**Fmn2 (Formin-2) in Mus musculus**

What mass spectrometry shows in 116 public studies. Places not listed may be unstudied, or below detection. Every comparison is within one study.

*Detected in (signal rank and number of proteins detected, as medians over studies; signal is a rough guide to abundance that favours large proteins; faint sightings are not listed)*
thalamus | rank 2200 of 8800 (1 study)
dentate gyrus | rank 1500 of 3800 (2 studies, 1200 to 1700)
pancreatic islets | rank 2200 of 8500 (2 studies, 1100 to 3300)
cultured hippocampal neurons | rank 1800 of 4400 (1 study)
cortical neurons | rank 2400 of 6700 (2 studies, 1400 to 3300)
cerebral cortex | rank 2400 of 6500 (10 studies, middle half 1500 to 3300)
retina | rank 2500 of 6700 (4 studies, 2200 to 3200)
prefrontal cortex | rank 2400 of 6200 (3 studies, 1400 to 3300)
striatum | rank 2400 of 6100 (6 studies, 1100 to 3100)
nucleus accumbens | rank 2300 of 5400 (1 study)
cerebellum | rank 2700 of 6700 (4 studies, 270 to 3600)
brain | rank 2600 of 5900 (29 studies, middle half 2000 to 3100)
hippocampus | rank 2400 of 4900 (26 studies, middle half 1700 to 2900)
olfactory bulb | rank 2500 of 5200 (2 studies, 1900 to 3200)
hypothalamus | rank 3000 of 6700 (4 studies, 2800 to 4000)
frontal cortex | rank 2800 of 5400 (2 studies, 2600 to 2900)
astrocytes | rank 3100 of 6800 (2 studies, 2800 to 3400)
primary neurons | rank 3800 of 9200 (1 study)
sciatic nerve | rank 3300 of 7000 (3 studies, 3200 to 4300)
kidney | rank 3600 of 8200 (2 studies, 2500 to 4800)
cortex | rank 3700 of 6700 (1 study)
cortical neurons (Mus musculus with West Nile virus) | rank 3200 of 4800 (1 study)
hippocampal neurons | rank 4100 of 8000 (1 study)
hippocampal graft (Homo sapiens with Mus musculus) | rank 4200 of 7600 (1 study)
forebrain | rank 5000 of 7600 (1 study)

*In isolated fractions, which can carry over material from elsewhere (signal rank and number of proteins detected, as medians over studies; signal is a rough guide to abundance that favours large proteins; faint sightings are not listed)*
brain, membranes | rank 450 of 4300 (2 studies, 430 to 470)
cerebral cortex, synaptoneurosomes | rank 950 of 8600 (1 study)
forebrain, integral membranes | rank 540 of 1900 (1 study)
hippocampus, synaptosomes | rank 1000 of 6400 (2 studies, 890 to 1100)
cerebral cortex, synaptosomes | rank 1000 of 6400 (2 studies, 880 to 1200)
hippocampus, cytosol | rank 1800 of 7800 (1 study)
cerebral cortex, cytosol | rank 2000 of 8200 (1 study)
striatum, synaptosomes | rank 2200 of 7800 (1 study)

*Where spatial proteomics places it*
plasma membrane | cortical neurons, primary neurons

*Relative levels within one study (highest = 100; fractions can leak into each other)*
brain 100, kidney 41, liver 18
brain 100, liver 36, kidney 25
sciatic nerve 100, dorsal spinal cord 48, dorsal root ganglion 33

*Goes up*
brain of C57BL/6J mice | 4 weeks vs 1 week of age | 1.8x (n=9)
corpus callosum of mice | lysolecithin lesion at 7 dpi vs no injection | 1.6x (n=4)

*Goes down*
oocyte-like cells (mini-oocytes) induced in culture from mouse embryonic stem cells vs fully grown oocytes collected from ovaries of mice | 4F mini-oocytes (day 21) vs in vivo fully grown oocytes | 2.6x (n=3)
oocyte-like cells (mini-oocytes) induced in culture from mouse embryonic stem cells vs fully grown oocytes collected from ovaries of mice | 8F mini-oocytes (day 21) vs in vivo fully grown oocytes | 1.9x (n=3)

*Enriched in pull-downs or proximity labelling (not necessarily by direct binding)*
streptavidin pull-downs of biotinylated proteins from cortex of adult mice with astrocyte-specific AAV expression | astrocyte TurboID pull-down vs tdTomato control pull-down, both PBS-injected | 5.4x (n=3)
streptavidin pull-downs of biotinylated proteins from cortex of adult mice with astrocyte-specific AAV expression | astrocyte TurboID pull-down vs tdTomato control pull-down, both LPS-injected | 7.2x (n=3)
streptavidin pull-downs of biotinylated proteins from isolated cortical blood vessels of adult mice with astrocyte-specific AAV expression | astrocyte TurboID endfoot pull-down vs tdTomato control pull-down, both PBS-injected | quantified only in TurboID PBS (n=3)
streptavidin pull-downs of biotinylated proteins from isolated cortical blood vessels of adult mice with astrocyte-specific AAV expression | astrocyte TurboID endfoot pull-down vs tdTomato control pull-down, both LPS-injected | quantified only in TurboID LPS (n=3)

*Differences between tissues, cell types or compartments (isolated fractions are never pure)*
Mus musculus | isolated brain endothelial cells vs full brain tissue | quantified only in Full brain (n=4)
Mus musculus | cerebellum vs frontal cortex | 1.5x lower (n=8)
Mus musculus | kidney vs brain | 2.5x lower (n=2)
Mus musculus | kidney vs brain | 4.1x lower (n=2)
Mus musculus | liver vs brain | 5.6x lower (n=2)
Mus musculus | liver vs brain | 2.8x lower (n=2)

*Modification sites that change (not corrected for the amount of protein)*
S106 and/or S109 phosphorylation (Q9JL04): mouse embryonic stem cells (E14TG2a) differentiated towards epiblast-like cells | 72 h of epiblast-like cell induction vs untreated | 7.9x lower (n=4)
S1166 and/or S1168 phosphorylation (Q9JL04): Erk1-knockout, Erk2-null mouse embryonic stem cells expressing analogue-sensitive Erk2 Q103A and inducible cRAF-ErT2 | 4OHT induction of cRAF-ErT2 (2 h) vs non-induced, both with DMSO | 2.3x lower (n=3)
S16 phosphorylation (Q9JL04): hippocampus of adult male C57BL/6N mice | pilocarpine-induced status epilepticus vs mock treatment, both 4 h after, diazepam given to both | 1.5x higher (n=4)
S225 phosphorylation (Q9JL04): hippocampus of 4-week-old mice | TrkC D240A;D242A knock-in vs wild type | 1.3x higher (n=4)
S409 phosphorylation (Q9JL04): cortex of 4-6 week-old mice | TrkC D240A;D242A knock-in vs wild type | 1.9x lower (n=4)
S409+S413 phosphorylation (Q9JL04): cortex of 4-6 week-old mice | TrkC D240A;D242A knock-in vs wild type | 1.4x lower (n=4)
S459 phosphorylation (Q9JL04): brain (anterior left hemisphere) of mice | P301S (PS19) tauopathy model vs wild type | 2.2x higher (n=4)
S459 phosphorylation (Q9JL04): hippocampus of 4-week-old mice | TrkC D240A;D242A knock-in vs wild type | 1.4x higher (n=4)
S489 phosphorylation (Q9JL04): mouse embryonic stem cells (E14TG2a) differentiated towards epiblast-like cells | 72 h of epiblast-like cell induction vs untreated | 2x lower (n=4)
S493 phosphorylation (Q9JL04): mouse embryonic stem cells (E14TG2a) differentiated towards epiblast-like cells | 72 h of epiblast-like cell induction vs untreated | 3.8x lower (n=4)
S69 phosphorylation (Q9JL04): cortex of 4-6 week-old mice | TrkC D240A;D242A knock-in vs wild type | 1.5x higher (n=4)
S747 phosphorylation (Q9JL04): cultured hippocampal neurons from mouse embryos (DIV21) | high KCl (56 mM, 5 min) vs low KCl (5.6 mM, 5 min) | 1.4x lower (n=4)
S747+S760 phosphorylation (Q9JL04): hippocampus of 4-week-old mice | TrkC D240A;D242A knock-in vs wild type | 1.4x higher (n=4)